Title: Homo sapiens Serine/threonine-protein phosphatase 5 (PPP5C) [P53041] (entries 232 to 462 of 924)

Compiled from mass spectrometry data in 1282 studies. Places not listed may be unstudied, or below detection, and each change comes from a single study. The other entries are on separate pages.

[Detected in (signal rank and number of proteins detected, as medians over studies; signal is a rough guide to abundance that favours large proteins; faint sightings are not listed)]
- CD8+ T cell clones; no. 850 of 2800 (1 study)
- RD cells; no. 1400 of 7700 (2 studies, 1300 to 1500)
- mesenchymal stem cells; no. 1300 of 6300 (3 studies, 1000 to 1500)
- U937 cells; no. 1200 of 5400 (6 studies, 400 to 1800)
- SK-N-BE(2) cells; no. 1300 of 6600 (2 studies, 1000 to 1600)
- ChiPS4 cells; no. 1000 of 3900 (1 study)
- iPSC-derived neurons; no. 1300 of 6800 (6 studies, 840 to 2200)
- HPB-ALL cells; no. 920 of 3200 (1 study)
- triple-negative breast cancer cells; no. 770 of 2300 (1 study)
- NCI-H1975 cells; no. 1200 of 5500 (2 studies, 950 to 1400)
- iPSC-derived dopaminergic neurons; no. 1500 of 8800 (1 study)
- HFFF2 cells; no. 1300 of 6700 (1 study)
- patient-derived tumoroids; no. 1300 of 6600 (1 study)
- hTERT RPE-1 cells; no. 1400 of 7100 (3 studies, 1300 to 1600)
- cerebral organoids; no. 1200 of 5400 (9 studies, middle half 790 to 1600)
- temporal lobe; no. 1000 of 3800 (1 study)
- 143B cells; no. 1100 of 4500 (1 study)
- cultured breast cell line; no. 1400 of 6900 (1 study)
- MDA-MB-231 cells; no. 1100 of 4600 (36 studies, middle half 800 to 1400)
- Huh7 cells; no. 1400 of 7200 (11 studies, middle half 1200 to 1700)
- colon cancer cells; no. 1300 of 6100 (1 study)
- Caki-2 cells; no. 940 of 3300 (1 study)
- bone marrow mesenchymal stem cells; no. 1200 of 5500 (2 studies, 750 to 1700)
- iPSC-derived midbrain progenitor cells; no. 1400 of 6700 (1 study)
- HCT116 cells; no. 1200 of 5100 (34 studies, middle half 880 to 1500)
- A549 cells (Homo sapiens with Influenza B virus); no. 1200 of 5300 (1 study)
- interventricular septum; no. 1200 of 5400 (1 study)
- lymphoblastoid cells; no. 1000 of 3600 (2 studies, 910 to 1100)
- MOLM-13 cells; no. 1200 of 4800 (4 studies, 530 to 2100)
- MM.1S cells; no. 1300 of 5600 (8 studies, middle half 1200 to 1400)
- SW620 cells; no. 1400 of 6500 (5 studies, 890 to 2100)
- K562 cells; no. 1300 of 5900 (23 studies, middle half 910 to 1600)
- gastric cancer cell lines; no. 1500 of 7500 (1 study)
- A-498 cells; no. 1200 of 5300 (2 studies, 1100 to 1400)
- Expi293F cells; no. 1000 of 3400 (1 study)
- 3D bone model; no. 990 of 3300 (1 study)
- SW48 cells; no. 990 of 3400 (1 study)
- RKO cells; no. 1300 of 5600 (8 studies, middle half 1200 to 1400)
- A549 cells; no. 1400 of 6300 (28 studies, middle half 1000 to 1700)
- aortic endothelial cells; no. 1300 of 6100 (2 studies, 630 to 2000)
- Kasumi-1 cells; no. 1200 of 4500 (3 studies, 580 to 1400)
- OVCAR-8 cells; no. 1300 of 6000 (3 studies, 940 to 1400)
- bone marrow stromal stem cells; no. 1000 of 3700 (1 study)
- valve interstitial cells; no. 1500 of 7600 (1 study)
- OCI-AML2 cells; no. 1300 of 5200 (2 studies, 1200 to 1300)
- LPS141 cells; no. 1400 of 6600 (1 study)
- LP-1 cells; no. 1600 of 8100 (1 study)
- U251 cells; no. 1300 of 5400 (3 studies, 1100 to 1400)
- dermal lymphatic endothelial cells; no. 1200 of 4600 (1 study)
- patient-derived glioblastoma cells; no. 1100 of 4100 (1 study)
- NCI-H292 cells; no. 1400 of 6000 (1 study)
- substantia nigra; no. 1200 of 5000 (2 studies, 870 to 1600)
- K029A cells; no. 1400 of 6600 (1 study)
- cardiac organoids; no. 1300 of 5200 (2 studies, 1200 to 1300)
- MRC-5 cells (Homo sapiens with Simian adenovirus Y25 with Severe acute respiratory syndrome coronavirus 2); no. 1400 of 5900 (1 study)
- NCI-H2030 cells; no. 1300 of 5600 (2 studies, 1200 to 1400)
- glioblastoma stem cells; no. 1000 of 3400 (1 study)
- H4 neuroglioma cells; no. 1000 of 3500 (1 study)
- DAOY cells; no. 1400 of 5900 (2 studies, 980 to 1800)
- U2OS cells; no. 1300 of 5000 (19 studies, middle half 1100 to 1500)
- MIA PaCa-2 cells; no. 1300 of 5200 (11 studies, middle half 1100 to 1900)
- induced neurons; no. 1400 of 5900 (5 studies, 170 to 1900)
- internal thoracic artery endothelial cells; no. 980 of 3000 (1 study)
- T cells; no. 1100 of 3900 (6 studies, 750 to 1400)
- A549 cells (Homo sapiens with Influenza A virus); no. 1500 of 7100 (4 studies, 1200 to 1800)
- SIG-M5 cells; no. 1400 of 5800 (1 study)
- SW480 and SW620 cells; no. 1100 of 3700 (1 study)
- HEK293T cells (Homo sapiens with Severe acute respiratory syndrome coronavirus 2); no. 1300 of 5200 (1 study)
- blastocyst; no. 1400 of 5800 (1 study)
- THP-1 cells; no. 1300 of 5000 (16 studies, middle half 920 to 1800)
- VL-17A cells; no. 1400 of 6100 (1 study)
- T-ALL cells; no. 1200 of 4800 (2 studies, 1100 to 1400)
- LN-229 cells; no. 970 of 2900 (1 study)
- MFM223 and MDA-MB-231 cells; no. 1500 of 6900 (1 study)
- THP-1 macrophages; no. 1300 of 4800 (8 studies, middle half 950 to 1500)
- embryonic stem cells; no. 1500 of 7200 (5 studies, 900 to 2100)
- medulloblastoma tumor; no. 1700 of 8300 (1 study)
- ARPE-19 cells; no. 1500 of 6600 (2 studies, 1200 to 1700)
- SK-MEL-2 cells; no. 1500 of 6600 (1 study)
- BJ-5ta cells; no. 1500 of 6400 (1 study)
- BE(2)-C cells; no. 1400 of 5400 (2 studies, 990 to 1700)
- pancreatic tumor; no. 1600 of 7600 (3 studies, 1500 to 1700)
- MRC-5 cells; no. 1300 of 4700 (2 studies, 1200 to 1400)
- OCI-AML5 cells; no. 1400 of 5900 (1 study)
- HUVEC; no. 1500 of 6300 (6 studies, 890 to 1900)
- MEL202 R625G-DEG cells; no. 1600 of 7900 (1 study)
- left ventricle myocardium; no. 970 of 2700 (2 studies, 580 to 1400)
- stem cell-derived cerebral organoids; no. 1400 of 5600 (1 study)
- RD cells (Homo sapiens with Enterovirus A71); no. 950 of 2600 (1 study)
- MV4-11 cells; no. 1500 of 6300 (6 studies, 990 to 3300)
- enteroids; no. 1500 of 6300 (1 study)
- SU-DIPGXIII cells; no. 950 of 2600 (1 study)
- NCH82 cells; no. 950 of 2600 (1 study)
- lung microvascular endothelial cells; no. 1300 of 4600 (1 study)
- kidney tubulointerstitium; no. 1500 of 6800 (1 study)
- bronchoalveolar lavage fluid; no. 820 of 1900 (2 studies, 790 to 840)
- brain organoids (Homo sapiens with Oropouche virus); no. 1400 of 5200 (1 study)
- H460 cells; no. 1500 of 6500 (1 study)
- SUM159PT cells; no. 1400 of 5600 (5 studies, 610 to 1800)
- placenta barrier model; no. 1600 of 7000 (1 study)
- bone marrow plasma cells; no. 1300 of 4900 (2 studies, 1000 to 1600)
- Huh7 cells (Homo sapiens with Severe acute respiratory syndrome coronavirus 2); no. 1400 of 5900 (2 studies, 1100 to 1800)
- mobilized peripheral blood CD34+ cells; no. 1700 of 8300 (1 study)
- medulla oblongata; no. 1000 of 2900 (1 study)
- BT12 cells; no. 920 of 2400 (1 study)
- dental pulp stem cells; no. 1300 of 4400 (1 study)
- colorectal cancer organoids; no. 1500 of 6300 (2 studies, 960 to 2100)
- AC16 cells (Homo sapiens with Severe acute respiratory syndrome coronavirus 2); no. 1300 of 4400 (1 study)
- HFF-1 cells (Homo sapiens with Monkeypox virus); no. 1100 of 3000 (1 study)
- naive T cells; no. 1400 of 5400 (1 study)
- MCF-7 cells; no. 1300 of 4600 (33 studies, middle half 1100 to 1700)
- cancer-associated fibroblasts; no. 1600 of 6700 (2 studies, 1400 to 1700)
- HK-2 cells (Homo sapiens with Severe acute respiratory syndrome coronavirus 2); no. 1300 of 4300 (1 study)
- brain microvascular endothelial cells; no. 1300 of 4900 (5 studies, 1200 to 1400)
- A375R cells; no. 1400 of 5600 (1 study)
- OCI cells; no. 1000 of 2900 (1 study)
- kidney cortex; no. 1300 of 4600 (2 studies, 1200 to 1500)
- MCF10A cells; no. 1300 of 4500 (10 studies, middle half 1100 to 1600)
- skin fibroblasts; no. 1300 of 4400 (7 studies, 910 to 2400)
- Hs68 cells; no. 660 of 1200 (1 study)
- leukemic stem/progenitor cells; no. 1700 of 7800 (1 study)
- AC16 cells; no. 1600 of 6500 (2 studies, 1300 to 1900)
- skeletal muscle myotubes; no. 1100 of 3400 (2 studies, 810 to 1500)
- tumor; no. 1500 of 6200 (1 study)
- NCI-H838 cells; no. 1100 of 3100 (1 study)
- articular chondrocytes; no. 1700 of 7200 (1 study)
- glioblastoma cells; no. 1400 of 5000 (6 studies, 600 to 2500)
- occipital cortex; no. 1200 of 3800 (1 study)
- NCI-H1650 cells; no. 1100 of 3300 (1 study)
- dermal microvascular endothelial cells; no. 1600 of 6700 (2 studies, 1200 to 2100)
- monocytes; no. 1200 of 3900 (1 study)
- SK-N-SH cells (Homo sapiens with West Nile virus); no. 1100 of 3200 (1 study)
- cerebellum; no. 1200 of 3700 (5 studies, 710 to 1500)
- Calu-3 cells; no. 1700 of 7400 (2 studies, 1600 to 1800)
- LS174T cells; no. 1400 of 4700 (2 studies, 1200 to 1500)
- MDA-MB-468 cells; no. 1500 of 5600 (5 studies, 850 to 1800)
- H1792 cells; no. 1100 of 2900 (1 study)
- CD4+CCR6+ T cells; no. 1400 of 5000 (1 study)
- OE19 cells; no. 1100 of 3200 (1 study)
- H226 cells; no. 1100 of 3100 (1 study)
- H4 cells; no. 1400 of 5100 (1 study)
- lens; no. 630 of 980 (1 study)
- HT-1080 cells; no. 1400 of 5000 (5 studies, 990 to 1800)
- SCaBER cells; no. 1500 of 5400 (1 study)
- parietal cortex; no. 1200 of 3700 (1 study)
- trophoblast stem cells; no. 1500 of 5200 (2 studies, 680 to 2200)
- T24 cells; no. 1300 of 4400 (4 studies, 210 to 2100)
- PANC-1 and stellate cell co-culture; no. 960 of 2200 (1 study)
- iPSC-derived midbrain dopaminergic neurons; no. 1700 of 6800 (2 studies, 1400 to 1900)
- SGBS preadipocytes; no. 1000 of 2600 (1 study)
- synovial fibroblasts; no. 1600 of 6000 (1 study)
- hESC-derived organoids; no. 1700 of 7200 (1 study)
- SKM-1 cells; no. 1600 of 6000 (1 study)
- ECRF24 cells; no. 1200 of 3300 (1 study)
- SCC13 cells; no. 1400 of 4400 (1 study)
- LNCaP-abl cells; no. 890 of 1900 (1 study)
- HEK293T cells (Homo sapiens with Human immunodeficiency virus 2); no. 620 of 890 (1 study)
- blood; no. 960 of 2200 (2 studies, 560 to 1400)
- stem cell-derived islets; no. 1400 of 4700 (1 study)
- iPS cells; no. 1300 of 3800 (4 studies, 1000 to 1500)
- iPSC-derived endothelial cells; no. 1700 of 6700 (1 study)
- liver sinusoidal endothelial cells; no. 1700 of 6800 (1 study)
- ML-2 cells; no. 1600 of 5800 (1 study)
- lung adenocarcinoma cells; no. 1800 of 7100 (2 studies, 1300 to 2200)
- differentiated neurons; no. 1200 of 3200 (1 study)
- prostate cancer cells; no. 1800 of 7100 (3 studies, 540 to 4100)
- SNU-475 cells; no. 670 of 1000 (1 study)
- fibroblasts (Homo sapiens with Murine respirovirus); no. 1800 of 7300 (1 study)
- memory T cells; no. 1600 of 5500 (1 study)
- U-87 MG cells; no. 1500 of 5200 (4 studies, 850 to 3300)
- BT-474 cells; no. 1600 of 5800 (4 studies, 1400 to 1800)
- SK-N-BE(2)-C cells; no. 1400 of 4700 (1 study)
- pancreatic cancer cell lines; no. 1200 of 3500 (1 study)
- AML cells; no. 1600 of 5800 (4 studies, 890 to 2200)
- SK-N-SH cells (Homo sapiens with Japanese encephalitis virus); no. 1200 of 3200 (1 study)
- Ishikawa cells; no. 1500 of 5400 (2 studies, 1400 to 1700)
- KM12SM cells; no. 1700 of 6700 (1 study)
- CD4+ CAR-T cells; no. 1500 of 5100 (1 study)
- MNT-1 cells; no. 1600 of 5800 (2 studies, 1600 to 1700)
- JJN-3 cells; no. 2000 of 8400 (1 study)
- left ventricle; no. 1500 of 5000 (5 studies, 850 to 1600)
- AGS cells; no. 1500 of 5300 (3 studies, 1300 to 1600)
- heart left ventricle; no. 1200 of 3100 (5 studies, 650 to 1800)
- LNCaP AI cells; no. 1800 of 6700 (1 study)
- brain; no. 1400 of 4500 (4 studies, 960 to 3500)
- Huh7 xenograft tumor (Homo sapiens with Mus musculus); no. 1400 of 4400 (1 study)
- pancreatic stellate cells; no. 1100 of 2800 (2 studies, 900 to 1400)
- NT2-D1 cells; no. 1500 of 4800 (1 study)
- T47D cells; no. 1400 of 4300 (8 studies, middle half 1100 to 1700)
- neuroepithelial stem cells; no. 1200 of 3200 (1 study)
- OCI-AML3 cells; no. 1400 of 4300 (3 studies, 1400 to 2400)
- right atrial appendage; no. 1400 of 3900 (1 study)
- bronchial epithelial cells; no. 1500 of 4600 (2 studies, 840 to 2100)
- prostate cancer organoids; no. 1800 of 7100 (1 study)
- MUTZ-3 cells; no. 1400 of 4200 (1 study)
- SK-N-BE(2) cells (Homo sapiens with Human alphaherpesvirus 3); no. 1600 of 5600 (1 study)
- brain endothelial cells; no. 2000 of 8500 (1 study)
- WM-266-4 cells; no. 1100 of 2500 (1 study)
- PC-3 cells; no. 1700 of 5800 (10 studies, middle half 1500 to 2100)
- Capan-2 cells; no. 1300 of 3600 (2 studies, 1200 to 1500)
- A1847 cells; no. 1500 of 4400 (1 study)
- LM3 cells; no. 1600 of 5300 (1 study)
- Panc-1 cells; no. 1700 of 5900 (6 studies, 900 to 2300)
- low-grade serous ovarian cancer cells; no. 1300 of 3400 (1 study)
- urothelial tumor cells; no. 1300 of 3700 (1 study)
- SK-N-SH cells; no. 1300 of 3300 (1 study)
- EA.hy926 cells; no. 2000 of 7900 (2 studies, 1500 to 2400)
- reticulocytes; no. 750 of 1200 (1 study)
- CHLA-266 cells; no. 1200 of 2700 (1 study)
- imBMEP-A cells; no. 1300 of 3500 (1 study)
- skin; no. 1400 of 3700 (7 studies, 1200 to 3100)
- myoblasts; no. 1100 of 2700 (2 studies, 560 to 1700)
- bone marrow mesenchymal progenitor cells; no. 1300 of 3500 (1 study)
- dermal fibroblasts; no. 1600 of 5300 (10 studies, middle half 1400 to 1900)
- HFFF-TERT fibroblasts (Homo sapiens with human cytomegalovirus); no. 1700 of 5800 (1 study)
- Tig120 fibroblasts; no. 1300 of 3500 (1 study)
- low-grade serous ovarian carcinoma cell lines; no. 1700 of 5500 (1 study)
- MKN cells; no. 1100 of 2200 (1 study)
- SUP-T1 cells; no. 1200 of 2700 (2 studies, 770 to 1600)
- MDA-MB-231-LM2 cells; no. 1700 of 5600 (1 study)
- keratinocytes; no. 1400 of 4100 (6 studies, 820 to 1700)
- coronary artery endothelial cells; no. 1400 of 3900 (4 studies, 770 to 2100)
- umbilical vein endothelial cells; no. 1700 of 5600 (4 studies, 830 to 2200)
- WPMY-1 cells; no. 1300 of 3100 (1 study)
- TIG-3 cells; no. 1900 of 6700 (1 study)
- frontal lobe; no. 1200 of 3000 (1 study)
- brainstem organoids; no. 1300 of 3000 (1 study)
- gingival fibroblasts (Homo sapiens with Human alphaherpesvirus 1); no. 1600 of 5200 (1 study)
- HaCaT cells; no. 1700 of 5800 (5 studies, 1200 to 2200)
- Patu-T cells; no. 1200 of 2800 (1 study)
- brainstem; no. 1400 of 4000 (1 study)